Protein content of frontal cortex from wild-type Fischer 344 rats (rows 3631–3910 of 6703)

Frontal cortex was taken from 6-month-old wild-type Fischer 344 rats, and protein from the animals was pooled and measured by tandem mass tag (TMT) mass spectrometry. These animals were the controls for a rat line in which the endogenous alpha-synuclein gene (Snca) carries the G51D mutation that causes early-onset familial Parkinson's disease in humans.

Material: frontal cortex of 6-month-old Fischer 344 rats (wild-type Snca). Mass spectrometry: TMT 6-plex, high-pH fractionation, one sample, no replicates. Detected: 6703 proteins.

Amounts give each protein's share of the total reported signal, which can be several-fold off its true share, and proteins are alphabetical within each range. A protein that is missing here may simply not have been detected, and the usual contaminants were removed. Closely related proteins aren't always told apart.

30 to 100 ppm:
Aadat (Kynurenine/alpha-aminoadipate aminotransferase, mitochondrial) [Q64602]; Aars2 (Alanine--tRNA ligase, mitochondrial) [D3ZX08]; Abcf1 (ATP-binding cassette sub-family F member 1) [Q6MG08]; Abhd10 (Palmitoyl-protein thioesterase ABHD10, mitochondrial) [Q5I0K5]; Abhd14b (Putative protein-lysine deacylase ABHD14B) [Q6DGG1]; Acot13 (Acyl-CoA thioesterase 13) [D3ZA93]; Actl6b (Actin-like protein 6B) [P86173]; Adhfe1 (Hydroxyacid-oxoacid transhydrogenase, mitochondrial) [Q4QQW3]; Ago1 (Protein argonaute) [D4AC38]; Akt1s1 (AKT1 substrate 1) [D3ZH75]; Akt2 (RAC-beta serine/threonine-protein kinase) [P47197]; Apbb1 (Amyloid beta precursor protein binding family B member 1) [P46933]; Arfrp1 (ADP-ribosylation factor-related protein 1) [Q63055]; Arhgef9 (Rho guanine nucleotide exchange factor 9) [Q9QX73]; Arih2 (E3 ubiquitin-protein ligase ARIH2) [D3ZJB8]; Armc9 (LisH domain-containing protein ARMC9) [A1A5P5]; Asap2 (ArfGAP with SH3 domain, ankyrin repeat and PH domain 2) [A0A0G2K808]; Bag4 (BAG family molecular chaperone regulator 4) [Q5XIR5]; Bckdk (Branched-chain alpha-ketoacid dehydrogenase kinase) [Q00972]; Bnip1 (Vesicle transport protein SEC20) [Q8VHI8]; Capn1 (Calpain-1 catalytic subunit) [P97571]; Cars2 (Probable cysteine--tRNA ligase, mitochondrial) [B2GV57]; Caskin2 (Caskin-2) [D4A9T0]; Casp3 (Caspase-3) [P55213]; Ccdc124 (Coiled-coil domain containing 124) [D3ZUL1]; Ccdc141 (Coiled-coil domain-containing protein 141) [D3ZEY0]; Cd44 (CD44 antigen) [P26051]; Cd82 (CD82 antigen) [O70352]; Cdh6 (Cadherin-6) [P55280]; Cdkn2aip (CDKN2A-interacting protein) [Q5U2X0].
Celf5 (CUGBP, Elav-like family member 5) [D4A8V0]; Cenpv (Centromere protein V) [D4A9A3]; Cfap36 (Cilia- and flagella-associated protein 36) [Q4V8E4]; Champ1 [B5DEG7]; Chgb (Secretogranin-1) [O35314]; Chmp2a [B2RZB5]; Chrna4 (Neuronal acetylcholine receptor subunit alpha-4) [P09483]; Clstn3 (Calsyntenin-3) [Q8R553]; Cndp1 (Beta-Ala-His dipeptidase) [Q66HG3]; Cnnm2 (Metal transporter CNNM2) [Q5U2P1]; Commd4 (COMM domain containing 4) [A0A0G2K6N9]; Commd5 (COMM domain-containing protein 5) [Q9ERR2]; Coq10a (Coenzyme Q-binding protein COQ10 homolog B, mitochondrial) [A0A0G2JYY6]; Cox7b (Cytochrome c oxidase subunit 7B, mitochondrial) [P80431]; Cpne3 (Copine 3) [D3ZLA3]; Cpsf3 (Cleavage and polyadenylation specificity factor subunit 3) [Q499P4]; Ctsl (Procathepsin L) [P07154]; Cwf19l1 (CWF19-like protein 1) [D3Z863]; Cxadr (Coxsackievirus and adenovirus receptor homolog) [Q9R066]; Cyb5a (Cytochrome b5) [P00173]; Cyp4x1 (Cytochrome P450 4X1) [Q8K4D6]; Dhps (Deoxyhypusine synthase) [Q6AY53]; Dnajb2 (LOC689593 protein) [B2RYA8]; Dync1i2 (Cytoplasmic dynein 1 intermediate chain 2) [Q62871]; Dync2h1 (Cytoplasmic dynein 2 heavy chain 1) [Q9JJ79]; Efl1 (Elongation factor-like GTPase 1) [D3ZXJ5]; Eif2b4 (Translation initiation factor eIF2B subunit delta) [Q63186]; Emc7 (Endoplasmic reticulum membrane protein complex subunit 7) [D3ZQL1]; Eml5 (Echinoderm microtubule-associated protein-like 5) [Q6ED65]; Epha7 (Ephrin type-A receptor 7) [P54759].
Ethe1 [B0BNJ4]; Evi5 (Ecotropic viral integration site 5) [D3ZJN9]; F3 (Tissue factor) [P42533]; Fam107a (Actin-associated protein FAM107A) [M0R3K6]; Fam177a1 [D3ZIM7]; Fam98a (Protein FAM98A) [Q5FWT1]; Fau (Small ribosomal subunit protein eS30) [P62864]; Fbxo22 (F-box protein 22) [Q32Q88]; Fbxo6 (F-box only protein 6) [Q923V4]; Ferry3 (FERRY endosomal RAB5 effector complex subunit 3) [D4A770]; Fgf13 (Fibroblast growth factor 13) [Q9ERW3]; Fgfr1 (Fibroblast growth factor receptor 1) [Q04589]; Fhip2b (FHF complex subunit HOOK interacting protein 2B) [B5DEJ2]; Fnbp1l (Formin-binding protein 1-like) [Q2HWF0]; Fto (Alpha-ketoglutarate-dependent dioxygenase FTO) [Q2A121]; Fubp3 (Far upstream element binding protein 3) [G3V829]; Galt (Galactose-1-phosphate uridylyltransferase) [P43424]; Gfra1 (GDNF family receptor alpha-1) [Q62997]; Gfra2 (GDNF family receptor alpha-2) [O35977]; Gigyf2 (GRB10 interacting GYF protein 2) [A0A096MJI4]; Gng12 (Guanine nucleotide-binding protein subunit gamma) [G3V6P8]; Golim4 (Golgi integral membrane protein 4) [Q5BJK8]; Golm2 (Protein GOLM2) [D3ZW58]; Gpr37l1 (G-protein coupled receptor 37-like 1) [Q9QYC5]; Gyg1 (Glycogenin-1) [O08730]; Hacl1 (2-hydroxyacyl-CoA lyase 1) [Q8CHM7]; Hbe2 (Beta-globin chain) [Q63067]; Hdac11 (Histone deacetylase 11) [B2GUW3]; Hdhd3 [B2RYT7]; Hebp2 (Heme-binding protein 2) [D3ZHC4].
Higd2al1 (HIG1 hypoxia inducible domain family, member 2A-like 1) [D3ZU87]; Hint3 (Adenosine 5'-monophosphoramidase HINT3) [Q8K3P7]; Hycc2 (Family with sequence similarity 126, member B) [Q4V7D4]; Ints3 (Integrator complex subunit 3) [D3ZUT9]; Islr2 (Immunoglobulin superfamily containing leucine-rich repeat protein 2) [M0R4G0]; Isoc2b (Isochorismatase domain containing 2b) [M0RAK2]; Itih2 (Inter-alpha-trypsin inhibitor heavy chain 2) [D3ZFH5]; Jak1 (Tyrosine-protein kinase) [G3V9W2]; Kbtbd2 (Kelch repeat and BTB domain containing 2) [D3ZVS6]; Kcnc1 (Voltage-gated potassium channel KCNC1) [P25122]; Kif13b (Kinesin-like protein) [Q70AM4]; Klhdc7a (Kelch domain containing 7A) [M0R439]; Lamtor2 (Late endosomal/lysosomal adaptor, MAPK and MTOR activator 2) [A0A1B0GWT7]; Lamtor3 (Ragulator complex protein LAMTOR3) [Q5U204]; Larp6 (La ribonucleoprotein 6, translational regulator) [D3ZCR5]; Ldah (Lipid droplet-associated hydrolase) [Q5HZX7]; Lig3 (DNA ligase) [Q5U2M4]; Lrig1 (Leucine-rich repeats and immunoglobulin-like domains 1) [M0RB60]; Lrrc49 (Leucine-rich repeat-containing protein 49) [B1H239]; Lrrc8b (Leucine rich repeat containing 8 VRAC subunit B) [D4A758]; Lrrtm3 (Leucine-rich repeat transmembrane neuronal protein 3) [D3ZAL8]; Lsm4 [D4A2C6]; M6pr (Cation-dependent mannose-6-phosphate receptor) [Q6AY20]; Maged1 (Melanoma-associated antigen D1) [Q9ES73]; Maged2 (Melanoma-associated antigen D1) [Q9EPI7]; Mal2 (MAL2A) [Q7TPB7]; Mctp1 (Multiple C2 and transmembrane domain-containing protein 1) [D4ABL6]; Mmab (Metabolism of cobalamin associated B) [M0R959]; Moxd1 (Monooxygenase, DBH-like 1) [G3V9S5]; Mrpl13 (Mitochondrial ribosomal protein L13) [Q5XFW4].
Mrpl23 (Large ribosomal subunit protein uL23m) [Q63750]; Mrpl30 (Large ribosomal subunit protein uL30m) [P0C2C1]; Mrpl35 (Large ribosomal subunit protein bL35m) [D3ZE10]; Mrpl38 (Large ribosomal subunit protein mL38) [Q5PQN9]; Mrpl46 (Large ribosomal subunit protein mL46) [Q5RK00]; Mrps22 (Mitochondrial ribosomal protein S22) [Q0D2L2]; Mrps33 (Small ribosomal subunit protein mS33) [Q0ZFS4]; Mrps35 (Mitochondrial ribosomal protein S35) [D4A9Z6]; Mrps9 (Small ribosomal subunit protein uS9m) [Q5I0K4]; Mtap (S-methyl-5-thioadenosine phosphorylase) [A0A0G2K583]; Mtdh (Protein LYRIC) [Q9Z1W6]; Mtmr7 (Myotubularin related protein 7) [A0A0G2K1P1]; Mtr (Methionine synthase) [Q9Z2Q4]; Mtss2 (MTSS I-BAR domain containing 2) [D4A3S6]; Myorg (Myogenesis-regulating glycosidase) [D4AE63]; Myrip (Rab effector MyRIP) [Q7TNY7]; Ncoa5 (Nuclear receptor coactivator 5) [D3ZEI6]; Ncstn (Nicastrin) [Q8CGU6]; Ndrg1 (Protein NDRG1) [Q6JE36]; Ndufaf1 (Complex I intermediate-associated protein 30, mitochondrial) [F1LWG4]; Nme3 (Nucleoside diphosphate kinase) [Q99NI1]; Nme7 (Nucleoside diphosphate kinase homolog 7) [Q9QXL7]; Nova1 (RNA-binding protein Nova-1) [Q80WA4]; Nt5c1a (5'-nucleotidase, cytosolic IA) [D3ZVD3]; Ntng1 (Netrin-G1) [F1LWK9]; Ntng2 (Netrin-G2) [A0A0G2K5J5]; Nubp1 (Cytosolic Fe-S cluster assembly factor NUBP1) [Q5I0L4]; Nufip2 (Nuclear FMR1 interacting protein 2) [D3ZC82]; Nup214 (Nucleoporin 214) [D4ACK1]; Osbpl7 (Oxysterol-binding protein) [D4A0G0].
Oscp1 (Protein OSCP1) [Q4QQS3]; Otud6b (ubiquitinyl hydrolase 1) [D3ZGY2]; P2rx7 (P2X purinoceptor 7) [Q64663]; Papss1 (Bifunctional 3'-phosphoadenosine 5'-phosphosulfate synthase 1) [A0A0G2K0L0]; Parl (Presenilin-associated rhomboid-like protein, mitochondrial) [Q3B8P0]; Parva (Alpha-parvin) [Q9HB97]; Parvb (Parvin, beta) [D3ZKG5]; Pcdhac2 (Cadherin-related neuronal receptor c2) [Q767H7]; Pcid2 (PCI domain-containing protein 2) [F1MAF5]; Pcna (Proliferating cell nuclear antigen) [P04961]; Pcyt1a (Choline-phosphate cytidylyltransferase A) [P19836]; Pde8b (Phosphodiesterase) [Q76KC5]; Pdzd11 [D3Z8K0]; Pef1 (Peflin) [Q641Z8]; Pelp1 (Proline-, glutamic acid- and leucine-rich protein 1) [Q56B11]; Phlpp1 (PH domain leucine-rich repeat protein phosphatase 1) [Q9WTR8]; Phlpp2 (PH domain leucine-rich repeat-containing protein phosphatase 2) [D4A254]; Pip4p1 (Type 1 phosphatidylinositol 4,5-bisphosphate 4-phosphatase) [Q5PPM8]; Pla2g7 [Q5M7T7]; Plekho2 (Pleckstrin homology domain containing O2) [D3Z9K4]; Ppih (Peptidyl-prolyl cis-trans isomerase) [D4A5R0]; Ppp1r13b (Protein phosphatase 1, regulatory subunit 13B) [D4A6A8]; Praf2 (PRA1 family protein) [A0A0G2JTX2]; Preb (Guanine nucleotide-exchange factor SEC12) [Q9WTV0]; Prelp (Prolargin) [Q9EQP5]; Prkag1 (5'-AMP-activated protein kinase subunit gamma-1) [P80385]; Psmb7 (Proteasome subunit beta type-7) [Q9JHW0]; Psme2 (Proteasome activator complex subunit 2) [Q63798]; Ptgr3 (15-oxoprostaglandin 13-reductase) [D4A264]; Ptms (Parathymosin) [P04550].
Ptpn3 (Tyrosine-protein phosphatase non-receptor type) [A0A096MJT2]; Pxk (PX domain-containing protein kinase-like protein) [Q4FZZ1]; Q5M888 (UPF0415 protein C7orf25 homolog); Rab27a (Ras-related protein Rab-27A) [P23640]; Rab29 (Ras-related protein Rab-7L1) [Q63481]; Rab33a (small monomeric GTPase) [D3ZCU8]; Rab4a (Ras-related protein Rab-4A) [P05714]; Rapgef5 (Rap guanine nucleotide exchange factor 5) [P83900]; Rasgrp2 (RAS guanyl-releasing protein 2) [P0C643]; Rcn1 (Reticulocalbin-1) [D3ZUB0]; Rgs7bp (Regulator of G-protein signaling 7-binding protein) [Q5FVH8]; Rhof (Ras homolog family member F, filopodia associated) [D3ZRB3]; Rint1 (RAD50-interacting protein 1) [D4A4T6]; Rnf25 (Ring finger protein 25) [D3ZQ26]; Rplp1 (Large ribosomal subunit protein P1) [P19944]; Rps2-ps42 (Small ribosomal subunit protein uS5) [D3ZAS1]; Rps6ka1 (Ribosomal protein S6 kinase alpha-1) [Q63531]; Rps6ka2 (Ribosomal protein S6 kinase) [F1M7N7]; Rras2 (RAS related 2) [Q5BJU0]; Rrm1 (Ribonucleoside-diphosphate reductase) [Q5U2Q5]; Rrm2b (ribonucleoside-diphosphate reductase) [D4ADQ1]; S100a16 [B0BMX3]; S1pr1 (Sphingosine 1-phosphate receptor 1) [P48303]; Scg3 (Secretogranin-3) [P47868]; Sdc4 (Syndecan-4) [P34901]; Sepsecs (O-phosphoseryl-tRNA(Sec) selenium transferase) [B2GV97]; Serac1 (Protein SERAC1) [D4ACP8]; Serinc3 (Serine incorporator 3) [Q5U2V2]; Setd1b [A0A0G2K6T6]; Sh3pxd2a [D3ZMW5].
Shd [B0BN15]; Shtn1 (Shootin-1) [A0MZ67]; Siae (Sialate O-acetylesterase) [P82450]; Slc22a23 (Solute carrier family 22 member 23) [Q9QZG1]; Slc2a1 (Solute carrier family 2, facilitated glucose transporter member 1) [P11167]; Slc39a6 (Zinc transporter ZIP6) [Q4V887]; Slc4a1ap (Solute carrier family 4 member 1 adaptor protein) [D3ZTF1]; Slc4a8 (Electroneutral sodium bicarbonate exchanger 1) [Q6RVG2]; Slc6a7 (Sodium-dependent proline transporter) [P28573]; Smad3 (Mothers against decapentaplegic homolog 3) [P84025]; Smg7 (Nonsense-mediated mRNA decay factor) [A0A0U1RRU7]; Smpd1 (Sphingomyelin phosphodiesterase) [Q5XIA6]; Snap29 (Synaptosomal-associated protein 29) [Q9Z2P6]; Sntb2 (Beta-2-syntrophin) [D3ZMX6]; Snx13 (Sorting nexin 13) [D3ZCH3]; Spart (Spartin) [E9PT90]; Speg (Striated muscle-specific serine/threonine-protein kinase) [Q63638]; Spire1 (Spire-type actin nucleation factor 1) [A0A0G2JZR0]; Spock1 (Sparc/osteonectin, cwcv and kazal like domains proteoglycan 1) [F1M6V6]; Srp19 (Signal recognition particle 19 kDa protein) [B2RZ66]; Steap3 (Metalloreductase STEAP3) [Q5RKL5]; Stim2 (Stromal interaction molecule 2) [D4A5X1]; Stk11 (Serine/threonine-protein kinase STK11) [D4AE59]; Stmn3 (Stathmin-3) [Q9JHU6]; Stn1 (CST complex subunit STN1) [Q6AYD2]; Stx8 (Syntaxin-8) [Q9Z2Q7]; Sybu (Syntabulin) [F1LUC0]; Tacc2 (Transforming acidic coiled-coil containing protein 2 variant 3) [X4YHC6]; Taf15 (TATA-box binding protein associated factor 15) [B2RYG5]; Tbc1d8b (TBC1 domain family member 8B) [A0A0G2K9M5].
Tbc1d9 (TBC1 domain family member 9) [D3ZXE3]; Tcof1 (Treacle ribosome biogenesis factor 1) [D4A206]; Tle3 (Transducin-like enhancer protein 3) [Q9JIT3]; Tmem167a (Protein kish) [D3ZKR8]; Tmem186 (Transmembrane protein 186) [Q4KLZ1]; Tmem35a (Novel acetylcholine receptor chaperone) [Q6JAM9]; Tnpo2 (Transportin 2) [D3ZER6]; Tomm40l (Mitochondrial import receptor subunit TOM40B) [A4F267]; Tp53bp1 (TP53-binding protein 1) [F1M842]; Tp53bp2 (Tumor protein p53 binding protein, 2) [F1M5H6]; Tp53rkb (non-specific serine/threonine protein kinase) [D3ZCD7]; Trappc5 (Trafficking protein particle complex subunit 5) [B0BNE3]; Trpm3 (Transient receptor potential cation channel, subfamily M, member 3) [F1LN45]; Ttc38 (Tetratricopeptide repeat protein 38) [D4ACL2]; Ttpal (Alpha tocopherol transfer protein like) [D3ZGM8]; Tut7 (RNA uridylyltransferase) [D3ZKR9]; Txndc17 (Thioredoxin domain-containing protein 17) [B0K010]; Ube2e1 (Ubiquitin-conjugating enzyme E2E 1) [F1M3L4]; Ube2g2 (Ubiquitin-conjugating enzyme E2G 2) [B2RYD0]; Ublcp1 (Ubiquitin-like domain-containing CTD phosphatase 1) [Q5FWT7]; Ubp1 (Upstream binding protein 1) [D4A030]; Ubxn1 (UBX domain-containing protein 1) [Q499N6]; Ubxn4 (UBX domain-containing protein 4) [Q5HZY0]; Unc45a (Protein unc-45 homolog A) [Q32PZ3]; Usp10 (Ubiquitin carboxyl-terminal hydrolase 10) [Q3KR59]; Usp25 (Ubiquitin carboxyl-terminal hydrolase) [D4ACD3]; Usp45 (Ubiquitin carboxyl-terminal hydrolase) [A0A0G2K4S7]; Usp46 (Ubiquitin carboxyl-terminal hydrolase 46) [F1M625]; Vamp1 (Vesicle-associated membrane protein 1) [Q63666]; Vps25 (Vacuolar protein-sorting-associated protein 25) [P0C0A1].
Vps28 (Vacuolar protein sorting-associated protein 28 homolog) [B5DEN9]; Wasf2 (Wiskott-Aldrich syndrome protein family member) [Q5FWU0]; Wdr19 (WD repeat-containing protein 19) [F1LV01]; Wdr26 (WD repeat-containing protein 26) [F1LTR1]; Wdr59 (WD repeat domain 59) [D3ZGZ9]; Wdsub1 (WD repeat, SAM and U-box domain-containing protein 1) [Q5FVN8]; Wipi1 (WD repeat domain phosphoinositide-interacting protein 1) [B2RYM2]; Zc3h7b (Zinc finger CCCH-type containing 7B) [A0A0G2K214]; Zswim8 (Zinc finger, SWIM-type containing 8) [A0A0G2K9R0]; Zw10 (Centromere/kinetochore protein zw10 homolog) [Q4V8C2].